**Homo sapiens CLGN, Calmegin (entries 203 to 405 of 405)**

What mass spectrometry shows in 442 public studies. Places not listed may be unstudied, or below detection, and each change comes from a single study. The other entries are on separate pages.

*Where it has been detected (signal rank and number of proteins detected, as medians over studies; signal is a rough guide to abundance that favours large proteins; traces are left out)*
1321N1 cells	no. 6300 of 11000 (1 study)
DLD-1 cells	no. 5900 of 9300 (2 studies, 5600 to 6200)
LS180 cells	no. 6500 of 11000 (1 study)
foreskin fibroblasts	no. 6000 of 9000 (1 study)
Merkel cell carcinoma xenograft tumor (Homo sapiens with Mus musculus)	no. 7400 of 11000 (1 study)
SK-MEL-28 cells	no. 7500 of 11000 (1 study)

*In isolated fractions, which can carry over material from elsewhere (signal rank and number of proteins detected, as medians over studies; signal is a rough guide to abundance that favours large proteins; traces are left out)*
HEK293T cells, REEP5-positive ER membrane vesicles	no. 260 of 3700 (1 study)
HepG2 cells, mitochondria	no. 190 of 1700 (1 study)
Ewing sarcoma xenograft tumors, plasma membrane (Homo sapiens with Mus musculus)	no. 230 of 1800 (1 study)
IMR-5 cells, plasma membrane	no. 670 of 4500 (1 study)
LNCaP cells, extracellular vesicles	no. 640 of 3800 (1 study)
Huh7 cells, cytoplasm	no. 780 of 5700 (1 study)
PC-3 cells, membranes	no. 760 of 4600 (1 study)
NGP cells, plasma membrane	no. 840 of 5500 (1 study)
PC-3 cells, extracellular vesicles	no. 700 of 3600 (1 study)
SH-SY5Y cells, plasma membrane	no. 790 of 4600 (1 study)
AMO-1 cells, cell surface	no. 680 of 3400 (1 study)
fibroblasts, mitochondria	no. 570 of 2300 (1 study)
NB-EBC1 cells, plasma membrane	no. 940 of 5000 (1 study)
ARPE-19 cells, late endosomes	no. 660 of 2400 (1 study)
SW480 cells, culture medium	no. 980 of 5100 (1 study)
iPSC-derived cortical neurons, insoluble fraction	no. 880 of 3200 (1 study)
neuroblastoma xenograft, plasma membrane	no. 1000 of 4300 (1 study)
retinal pigment epithelium, mitochondria-enriched fraction	no. 1000 of 4100 (1 study)
HEK293 cells, mitochondria	no. 1200 of 5300 (2 studies, 1000 to 1300)
HEK293T cells, microsomes	no. 1400 of 6400 (1 study)
RPE1 cells, chromatin	no. 1300 of 4600 (1 study)
SK-N-BE(2)-C cells, plasma membrane	no. 1400 of 4900 (1 study)
retina, RIPA buffer extract	no. 1400 of 4600 (1 study)

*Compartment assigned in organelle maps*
endoplasmic reticulum	Flp-In 293 cells, HEK293 cells, SGBS adipocytes, THP-1 cells, iNeurons, A549 cells
endoplasmic reticulum, including peroxisome	HCC827 cells, NCI-H322 cells, U251 cells

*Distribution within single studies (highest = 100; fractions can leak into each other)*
prostate cancer cell lines 100, bone cancer cell lines 43, ovary cancer cell lines 43, urinary tract cancer cells 30, down to stomach cancer cell lines 7
HBMEC/ciB cells crude membranes 100, HBMEC/ciB cells plasma membrane 62, hCMEC/D3 cells crude membranes 17, hCMEC/D3 cells plasma membrane 15
HCC1419 cells 100, CAL-51 cells 58, SUM149PT cells 34, HCC1143 cells 32, down to HCC38 cells 24
MDA-MB-231 cells 100, MDA-MB-453 cells 68, SUM185PE cells 51, HCC1937 cells 25, down to BT-549 cells 19
embryoid bodies 100, foreskin fibroblasts 55, embryonic stem cells 54
HL-60 cells 100, Kasumi-1 cells 82, ME-1 cells 56, PLB-985 cells 52, down to UT-7 cells 10
ALL-SIL cells 100, RPMI-8402 cells 84, PEER cells 79, BE-13 cells 72, down to MHH-CALL-2 cells 8
COR-L24 cells 100, SU.86.86 cells 30, TT cells 22, KYSE-270 cells 8
stromal vascular fraction 100
RPE1 cells 100, HEK293T cells 27, U2OS cells 12, HCT116 cells 4
HepG2 cells 100, Huh7 cells 100, Hep3B cells 67, HuH-1 cells 44, down to HLE cells 6
LNCaP cells 100, HepG2 cells 42, A549 cells 14, HEK293 cells 11, down to RKO cells 1
GIN31 cells membranes 100, astrocytes membranes 42
fractions of HEK293T cells: REEP5-positive ER membrane vesicles 100, microsomes 14, whole 7
fractions of HEK293T cells: SEC61b-positive ER membrane vesicles 100, microsomes 31, whole 11
fractions of MDA-MB-231 cells: motile vesicles 100, large extracellular vesicles 66, blebbisomes 55, small extracellular vesicles 4

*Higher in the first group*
22Rv1 prostate cancer cells vs benign RWPE-1 cells, both in MEM [human 22Rv1 prostate cancer cells vs human RWPE-1 benign prostate epithelial cells]: quantified only in 22Rv1 (n=3)
NS1 G184R vs NS1 G184 virus (S103/I106 background) [human A549 cells]: 2.3-fold (n=6)
ancestral SARS-CoV-2 (7 days) vs UV-inactivated ancestral virus [human Calu-3 lung adenocarcinoma cells]: 1.3-fold (n=3)
alpha variant SARS-CoV-2 (7 days) vs not infected [human Calu-3 lung adenocarcinoma cells]: 1.3-fold (n=3)
day 25 vs day 0 of differentiation [human cerebral organoids derived from stem cells]: 2.1-fold (n=4)
day 43 vs day 0 of differentiation [human cerebral organoids derived from stem cells]: 1.8-fold (n=4)
day 70 vs day 0 of differentiation [human cerebral organoids derived from stem cells]: 1.5-fold (n=4)
day 120 vs day 0 of differentiation [human cerebral organoids derived from stem cells]: 1.5-fold (n=4)
cortical organoids (IDMA medium) vs undifferentiated iPSCs [10-week cortical organoids differentiated from human induced pluripotent stem cells vs human induced pluripotent stem cells (UCLiOO017-A-1 line)]: quantified only in IDMA organoid (n=3)
cortical organoids (BrainPhys medium) vs undifferentiated iPSCs [10-week cortical organoids differentiated from human induced pluripotent stem cells vs human induced pluripotent stem cells (UCLiOO017-A-1 line)]: quantified only in BrainPhys organoid (n=3)
Torin plus ATR inhibitor vs Torin alone [cultured human cells (FamC set)]: 1.4-fold (n=4)
Torin plus ATR inhibitor vs Torin alone [cultured human cells (FamB set)]: 1.4-fold (n=4)
FBL knockdown vs scrambled control, 48 h [cultured human cells]: 1.5-fold (n=3)
FBL knockdown vs scrambled control, 96 h [cultured human cells]: 1.6-fold (n=3)
conversion into adipocyte-like cells vs non-converted fibroblasts [normal human dermal fibroblasts cultured in vitro]: 2.6-fold (n=6)
14 days of differentiation (PBS) vs undifferentiated [human neural stem cells differentiated in culture for 14 days vs human neural stem cells in culture]: 1.5-fold (n=3)
embryoid body differentiation vs undifferentiated stem cells [embryoid bodies differentiated from human H9 embryonic stem cells vs human H9 embryonic stem cells]: 1.8-fold (n=3)
orthochromatic stage vs polychromatophilic stage [FACS-sorted erythroid cells from in vitro differentiation of human CD34+ hematopoietic stem and progenitor cells]: 3.2-fold (n=4)
YRDC knockdown vs control knockdown, both in high threonine medium [human GSC456 glioblastoma stem cells]: 2.4-fold (n=4)
AAV5 triple transfection (72 h) vs mock transfection [human FreeStyle 293-F (HEK293) suspension cells]: 6-fold (n=3)
COX6B1 knockout vs wild type [human HEK293 cells]: 1.6-fold (n=3)
ATP5F1B knockout vs wild type [human HEK293 cells]: 1.8-fold (n=3)
doxycycline-induced SPG7 E409Q vs uninduced (DMSO) [human HEK cells with inducible His-tagged SPG7]: 1.6-fold (n=5)
TIMMDC1 knockout vs wild type [human HEK293T cells]: 1.8-fold (n=3)
PHD2 and GSTP1 double knockout vs control [human HT29 colorectal cancer cells]: 2.9-fold (n=3)
MERS-CoV infection (24 h) vs mock [human Huh7 hepatoma cells]: 1.3-fold (n=3)
day 1 vs day 0 of neuronal differentiation [H9 human embryonic stem cells differentiating into induced neurons by NGN2 induction]: 1.5-fold (n=2)
day 2 vs day 0 of neuronal differentiation [H9 human embryonic stem cells differentiating into induced neurons by NGN2 induction]: 2.7-fold (n=2)
day 4 vs day 0 of neuronal differentiation [H9 human embryonic stem cells differentiating into induced neurons by NGN2 induction]: 2.7-fold (n=2)
day 6 vs day 0 of neuronal differentiation [H9 human embryonic stem cells differentiating into induced neurons by NGN2 induction]: 3.9-fold (n=2); this study has 4 more such comparisons
ATG12 knockout vs wild type [human H9 embryonic stem cell-derived induced neurons at day 20 of differentiation]: 1.4-fold (n=4)
day 7 of neuronal induction vs undifferentiated iPSCs [human iPSC-derived cells carrying doxycycline-inducible NGN2, cultured feeder-free]: 6.2-fold (n=3)
day 14 of neuronal induction vs undifferentiated iPSCs [human iPSC-derived cells carrying doxycycline-inducible NGN2, cultured feeder-free]: 8.7-fold (n=3)
day 60 vs day 5 of maturation, wild type [human iPSC-derived cardiomyocytes]: 44-fold (n=3)
day 60 vs day 5 of maturation, cTnC D65A mutant [human iPSC-derived cardiomyocytes]: 3.8-fold (n=3)
day 3 of neuronal differentiation vs undifferentiated iPSCs [human KOLF2.1J iPSCs differentiated into neurons in culture]: 3.1-fold (n=5)
day 7 of neuronal differentiation vs undifferentiated iPSCs [human KOLF2.1J iPSCs differentiated into neurons in culture]: 4.7-fold (n=5)
day 10 of neuronal differentiation vs undifferentiated iPSCs [human KOLF2.1J iPSCs differentiated into neurons in culture]: 3.7-fold (n=5)
day 14 of neuronal differentiation vs undifferentiated iPSCs [human KOLF2.1J iPSCs differentiated into neurons in culture]: 2.9-fold (n=5); this study has 2 more such comparisons
day 5 vs day 3 of doxycycline-induced NGN3 differentiation [human NGN3-inducible iPSC-derived neurons (NGN3m line) differentiated in culture]: 10-fold (n=3)
day 4 of differentiation vs day 0 iPSCs [human Ff-I01 iPSCs differentiated into hepatocyte-like cells in 2D culture]: 1.8-fold (n=2)
day 7 of differentiation vs day 0 iPSCs [human Ff-I01 iPSCs differentiated into hepatocyte-like cells in 2D culture]: 1.7-fold (n=3)
day 9 of differentiation vs day 0 iPSCs [human Ff-I01 iPSCs differentiated into hepatocyte-like cells in 2D culture]: 1.7-fold (n=3)
day 11 of differentiation vs day 0 iPSCs [human Ff-I01 iPSCs differentiated into hepatocyte-like cells in 2D culture]: 1.6-fold (n=3); this study has 3 more such comparisons
hepatocellular carcinoma tumor vs adjacent non-tumor tissue [liver tissue from patients with hepatocellular carcinoma]: 3.5-fold (n=124)
LNCaP prostate cancer cells vs benign RWPE-1 cells, both in MEM [human LNCaP prostate cancer cells vs human RWPE-1 benign prostate epithelial cells]: quantified only in LNCaP (n=3)
compound T (48 h) vs DMSO [human LNCaP cells]: 2.5-fold (n=3)
large cell neuroendocrine carcinoma vs adenocarcinoma [early-stage non-small cell lung cancer tumours]: 1.8-fold (n=10)
TGF-β1 (10 days) vs untreated [human MCF10A cells]: 1.3-fold (n=2)
STARD7 shRNA knockdown vs control shRNA [human MCF7 breast cancer cells]: 1.6-fold (n=3)
MDA-MB-231 triple-negative breast cancer cells vs non-tumorigenic MCF-10A cells [human MDA-MB-231 breast cancer cells vs human MCF-10A breast epithelial cells]: 4.1-fold (n=9)
IFN-γ (48 h) vs no IFN-γ, both with PTP4A1 siRNA [human NCI-H1944 lung adenocarcinoma cells]: 1.5-fold (n=3)
DOT1L inhibitor plus EZH2 inhibitor vs DMSO [human OCI-Ly8 diffuse large B cell lymphoma cells]: 1.6-fold (n=4)
BCL2 inhibitor (72 h) vs DMSO [human high-grade serous ovarian cancer cells]: 2.3-fold (n=3)
RMC-7977 (168 h) vs DMSO [human PANC-1 pancreatic cancer cells]: 1.8-fold (n=3)
500 nM brequinar (7 days) vs DMSO [human PaTu-8902 pancreatic cancer cells]: 1.3-fold (n=3)
5 uM brequinar (7 days) vs DMSO [human PaTu-8902 pancreatic cancer cells]: 1.6-fold (n=3)
compound T (48 h) vs DMSO [human PC3 cells]: 1.7-fold (n=3)
β-boswellic acid (50 µM, 48 h) vs untreated [human PC-3 prostate cancer cells]: 2.2-fold (n=3)
day 3 vs day 0 of neuronal induction, 2D culture [human ReNcell neural stem cells differentiated into neurons]: 1.8-fold (n=2)
day 8 vs day 0 of neuronal induction, 2D culture [human ReNcell neural stem cells differentiated into neurons]: 2-fold (n=2)
enlarged cells vs contact-inhibited cells, both in palbociclib for 6 days [human RPE1 cells arrested in G1 with palbociclib]: 1.4-fold (n=3)
10 µM TBBPA vs DMSO (8 days) [in vitro differentiated human SGBS adipocytes]: 8.6-fold (n=4)
10 µM TCBPA vs DMSO (8 days) [in vitro differentiated human SGBS adipocytes]: 8.5-fold (n=4)
differentiated vs undifferentiated, wild type [human SH-SY5Y neuroblastoma cells]: 2.3-fold (n=3)
differentiation for 10 days vs undifferentiated, wild type [human SH-SY5Y neuroblastoma cells]: 1.9-fold (n=3)
4 days vs 0 min of differentiation [human pluripotent stem cells differentiating into cerebral organoids]: 1.7-fold (n=4)
8 days vs 0 min of differentiation [human pluripotent stem cells differentiating into cerebral organoids]: 1.9-fold (n=4)
FB23-2 (8 µM, 24 h) vs DMSO [patient-derived SU-DIPGXIII diffuse midline glioma cells]: 2.3-fold (n=3)
MVA infection (12 h) vs mock-infected (12 h) [PMA-differentiated human THP-1 macrophages]: 1.5-fold (n=2)
MVA infection with cytosine arabinoside (12 h) vs mock-infected (12 h) [PMA-differentiated human THP-1 macrophages]: 1.4-fold (n=2)
DON vs untreated [human U1 promonocytic cells latently infected with HIV-1]: 2.4-fold (n=3)
DON plus prostratin vs untreated [human U1 promonocytic cells latently infected with HIV-1]: 2.1-fold (n=3)
temozolomide for 3 days vs untreated [human U251 glioblastoma cells under continuous temozolomide treatment]: 1.9-fold (n=5)
temozolomide for 6 days vs untreated [human U251 glioblastoma cells under continuous temozolomide treatment]: 2.2-fold (n=5)
temozolomide for 10 days vs untreated [human U251 glioblastoma cells under continuous temozolomide treatment]: 1.8-fold (n=5)
CPSF6 knockdown vs non-silencing control, both at 37 °C [human U-2 OS osteosarcoma cells]: 1.8-fold (n=4)
CPSF6 knockdown vs non-silencing control, both at 32 °C [human U-2 OS osteosarcoma cells]: 2-fold (n=4)
DON plus prostratin vs untreated [human U937 promonocytic cells]: 1.7-fold (n=3)

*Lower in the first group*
PeS-9 (4 µM, 48 h) vs DMSO vehicle [human 22Rv1 prostate cancer cells]: 1.8-fold (n=3)
3D culture vs 2D culture [human C3A hepatocellular carcinoma cells]: 1.7-fold (n=3)
Torin vs DMSO [cultured human cells (FamC set)]: 1.3-fold (n=4)
WEHI-092 (10 µM, 6 h) vs DMSO [human DLD-1 colorectal cancer cells]: 1.7-fold (n=5)
WEHI-092 (6 h) vs DMSO [human DLD-1 colorectal adenocarcinoma cells]: 1.7-fold (n=5)
BRG1 knockout after 8 months vs early time point [human HCT116 colorectal cancer cells]: 1.7-fold (n=2)
chronic heat stress 39 °C for 4 days vs 37 °C, wild type [human HEK293T cells]: 2-fold (n=3)
NDUFS2 knockout vs wild type [human HEK293T cells]: 1.6-fold (n=3)
14 days on 2D polystyrene vs day 0 [CD34-positive hematopoietic stem cells from mobilized peripheral blood of healthy donors, expanded in vitro]: 1.8-fold (n=4)
14 days on 3D PDMS scaffolds vs day 0 [CD34-positive hematopoietic stem cells from mobilized peripheral blood of healthy donors, expanded in vitro]: 1.9-fold (n=4)
PRMT6 knockout vs none, both in JMJD5 knockout cells [human HepG2 cells]: 1.7-fold (n=3)
iPSC 201B7 vs parental dermal fibroblasts [human induced pluripotent stem cells 201B7 vs human dermal fibroblasts HDF1388 in culture]: 3.5-fold (n=3)
iPSC-derived endothelial cells (day 21) vs undifferentiated iPSCs [human iPSC-derived endothelial cells vs human induced pluripotent stem cells]: 9.9-fold (n=3)
day 17 of differentiation vs day 0 [human induced pluripotent stem cells differentiated into keratinocytes in culture]: 4.9-fold (n=5)
RNF19B activation vs non-targeting control, both after CTL019 CAR-T cells [human JeKo-1 mantle cell lymphoma cells with CRISPR activation]: 1.7-fold (n=3)
CDS2 knockout vs control sgRNA [human K562 leukemia cells]: 1.7-fold (n=4)
apalutamide-resistant vs parental [human LNCaP prostate cancer cells grown as 3D organoids in matrix]: 1.9-fold (n=4)
CL1-5 cell line vs CL1-0 cell line [membrane proteins from human lung adenocarcinoma cell lines]: 4.8-fold (n=3)
tamoxifen-resistant (TAMR) vs parental, both serum-starved and unstimulated [human MCF7 breast cancer cells]: quantified only in parental 0 min (n=3)
long-term estrogen-deprived (LTED) cells in their own estrogen-free medium vs parental cells in normal medium [human MCF7 breast cancer cells]: 2.5-fold (n=3)
radioresistant vs parental (radiosensitive) [human MDA-MB-231 triple-negative breast cancer cells]: 2.7-fold (n=3)
day 120 vs day 40 in hSYN1::dTomato+ neurons [hSYN1::dTomato-positive cells FACS-sorted from telencephalic organoids grown from human H9 dual reporter stem cells]: 1.5-fold (n=3)
castration-resistant LNCaP-AI vs hormone-naive LNCaP tumours [orthotopic tumours from human LNCaP prostate cancer cells grown in the prostate of male nude mice]: 2.6-fold (n=3)
48 h after enzymatic dissociation vs undissociated monolayer [human induced pluripotent stem cell-derived retinal pigment epithelium monolayers]: 1.5-fold (n=3)
retinoic acid (7 days) vs vehicle [human SH-SY5Y neuroblastoma cells]: quantified only in vehicle 7 d (n=3)
SW620 vs SW480 cells [human SW620 colorectal adenocarcinoma cells vs human SW480 colorectal adenocarcinoma cells]: 1.3-fold (n=3)

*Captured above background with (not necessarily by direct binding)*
HA-calnexin pull-down vs HA tag alone, mock-infected [anti-HA pull-downs from human A549 cells constitutively expressing HA-tagged proteins]: quantified only in CNX mock (n=4)
HA-SARS-CoV ORF8 pull-down vs control pull-down [anti-HA pull-downs from human A549 cells expressing HA-tagged viral proteins]: quantified only in SARS ORF8 (n=4)
RP11-433J24.5 microprotein pull-down vs FLAG control [anti-FLAG pull-downs from human cells expressing FLAG-tagged constructs]: quantified only in RP11-433J24.5 bait (n=3)
TurboID-KCNK3 pull-down vs YFP or empty-vector control [streptavidin pull-downs of biotinylated proteins from human cells expressing TurboID constructs]: quantified only in TurboID-KCNK3 (n=4)
wild-type Sec61b pull-down vs control pull-down [Sec61b pull-downs from human HEK293 cells]: 6-fold (n=2)
GFP-METTL9 pull-down vs GFP alone [GFP-Trap pull-downs from human HEK-293 T-REx Flp-In cells]: quantified only in GFP-METTL9 (n=3)
wild-type iRhom2-3xHA pull-down vs GFP control [anti-HA immunoprecipitates from human HEK293 cells stably expressing GFP or HA-tagged mouse iRhom2]: quantified only in wild-type iRhom2 (n=3)
wild-type GCase pull-down vs empty vector control [anti-FLAG pull-downs from human Flp-In T-REx HEK293 cells inducibly expressing V5-FLAG-tagged GCase or empty vector]: 14-fold (n=2)
E326K GCase pull-down vs empty vector control [anti-FLAG pull-downs from human Flp-In T-REx HEK293 cells inducibly expressing V5-FLAG-tagged GCase or empty vector]: 13-fold (n=2)
L444P GCase pull-down vs empty vector control [anti-FLAG pull-downs from human Flp-In T-REx HEK293 cells inducibly expressing V5-FLAG-tagged GCase or empty vector]: 11-fold (n=2)
SLC12A6 pull-down vs GFP-SH control pull-down [Strep-Tactin pull-downs from human HEK293 cells with doxycycline-induced tagged protein expression]: quantified only in SLC12A6 bait (n=2)
SLC6A8 wild-type pull-down vs GFP alone [Strep-Tactin pull-downs from human HEK293 Jump-In cells expressing Strep-HA tagged bait]: quantified only in SLC6A8 WT (n=2)
SLC4A2 pull-down vs GFP alone [StrepTactin pull-downs from doxycycline-induced human HEK 293 cells overexpressing a Strep-HA-tagged bait]: quantified only in SLC4A2 (n=2)
SLC4A4 pull-down vs GFP alone [StrepTactin pull-downs from doxycycline-induced human HEK 293 cells overexpressing a Strep-HA-tagged bait]: quantified only in SLC4A4 (n=2)
with hydroxylamine vs without hydroxylamine [acyl-biotin exchange pull-downs from human HEK293T cells]: quantified only in with hydroxylamine (n=2)
GPER1-APEX2 proximity labelling vs APEX2-NES control [streptavidin pull-downs of biotinylated proteins from human HEK293T cells transiently expressing APEX2 fusion proteins]: 6.3-fold (n=3)
GPER1-APEX2 with estradiol vs APEX2-NES control [streptavidin pull-downs of biotinylated proteins from human HEK293T cells transiently expressing APEX2 fusion proteins]: 6.3-fold (n=3)
PLD3-FLAG pull-down vs untagged PLD3 control [anti-FLAG pull-downs from human HEK293T cells co-expressing PLD3 and FICD]: quantified only in PLD3-FLAG bait (n=3)
TOMM22-FLAG pull-down vs empty vector pull-down [anti-FLAG pull-downs from mitochondria of human HEK293T cells]: 2.5-fold (n=4)
ER-tag anti-HA IP vs control-tag IP [human HEK293T cells expressing EMC3-mScarlet epitope-tag constructs]: 250-fold (n=3)
TurboID-TMEM120A vs TurboID-NES [streptavidin pull-downs from ER membrane fractions of human HEK293T cells treated with oleic acid]: 6-fold (n=3)
APH1A-miniTurbo pull-down vs GFP-miniTurbo, both DMSO [streptavidin pull-downs of miniTurbo proximity labelling in human KBM7 cells]: 2.1-fold (n=3)
OB-b3 probe (1 µM) vs null probe (20 µM) [biotin-azide Neutravidin pull-downs of photo-crosslinked probe-labelled proteins from human SJSA-1 cells]: quantified only in OB-b3 probe (n=4)
NS2A BioID vs negative control [BioID proximity-labelled proteins from human T-REx HEK293 cells]: 8.2-fold (n=3)
NS2B BioID vs negative control [BioID proximity-labelled proteins from human T-REx HEK293 cells]: 16-fold (n=4)
NS4A BioID vs negative control [BioID proximity-labelled proteins from human T-REx HEK293 cells]: 27-fold (n=4)
NS4B BioID vs negative control [BioID proximity-labelled proteins from human T-REx HEK293 cells]: 27-fold (n=4)
APEX2-ULK1-K46I vs APEX2 alone, both tethered to mitochondria [APEX2 proximity-labelling streptavidin pull-downs from human U2OS Flp-In T-REx cells expressing mitochondria-anchored FRB-FIS1]: 3.1-fold (n=3)

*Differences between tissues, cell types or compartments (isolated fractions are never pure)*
FOXJ1-positive vs FOXJ1-negative epithelium [laser-microdissected epithelial cells from human fallopian tube lesions and high-grade serous carcinoma]: 1.7-fold higher (n=25)
plasma membrane vs crude membrane in HBMEC/ciB cells [Homo sapiens HBMEC/ciB cells]: 1.6-fold lower (n=3)
HBMEC/ciB vs hCMEC/D3 plasma membrane [Homo sapiens plasma membrane]: 4.2-fold higher (n=3)
microsomes vs cell lysate [human HEK293T cells expressing cleavable epitope-tagged REEP5]: 2-fold higher (n=3)
microsomes vs cell lysate [human HEK293T cells expressing cleavable epitope-tagged SEC61b]: 2.5-fold higher (n=3)
HepG2 cells vs PH5CH hepatocytes [Homo sapiens]: 3.6-fold higher (n=3)
Huh-7 Lunet hepatoma cells vs HEK293 cells [Homo sapiens]: quantified only in Huh-7 Lunet (n=4)
MoVes vs small EVs [extracellular vesicles from human MDA-MB-231 breast cancer cells]: 26-fold higher (n=3)
nucleus vs cytosol [human neural stem cells]: 1.7-fold higher (n=4)
hSYN1::dTomato+ neurons vs SOX2::EGFP+ progenitors at day 120 [Homo sapiens]: 1.8-fold lower (n=3)
islets vs exocrine tissue, non-pregnant [Homo sapiens]: 8-fold higher (n=6)

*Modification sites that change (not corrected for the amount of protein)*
K114 acetylation (O14967): MS-275 (3 µM, 24 h) vs untreated [human HAP1 cells]: 1.4-fold higher (n=3)
S554 phosphorylation (O14967): 1 day vs 0 min of differentiation [human pluripotent stem cells differentiating into cerebral organoids]: 1.3-fold higher (n=4)
S554 phosphorylation (O14967): 4 days vs 0 min of differentiation [human pluripotent stem cells differentiating into cerebral organoids]: 3.1-fold higher (n=4)
S554 phosphorylation (O14967): 8 days vs 0 min of differentiation [human pluripotent stem cells differentiating into cerebral organoids]: 3.2-fold higher (n=4)
S581 phosphorylation (O14967): 30 min anti-IgM stimulation vs unstimulated, both with DMSO solvent [human BL-2 Burkitt lymphoma cells]: 1.4-fold lower (n=2)
S581 phosphorylation (O14967): 4 days vs 0 min of differentiation [human pluripotent stem cells differentiating into cerebral organoids]: 2.3-fold higher (n=4)
S581 phosphorylation (O14967): 8 days vs 0 min of differentiation [human pluripotent stem cells differentiating into cerebral organoids]: 2.9-fold higher (n=4)
S594 phosphorylation (O14967): CT45 siRNA vs control siRNA, untreated [human 59M ovarian cancer cells]: 2.2-fold higher (n=4)
S594 phosphorylation (O14967): CT45 siRNA vs control siRNA, carboplatin [human 59M ovarian cancer cells]: 1.9-fold higher (n=4)
S594 phosphorylation (O14967): MRTX1257 (72 h) vs DMSO [human NCI-H358 lung cancer cells]: 1.6-fold lower (n=4)
T508 phosphorylation (O14967): vvDD-IL2 vaccinia virus infection vs mock [human PANC-1 pancreatic carcinoma cells]: 1.4-fold higher (n=4)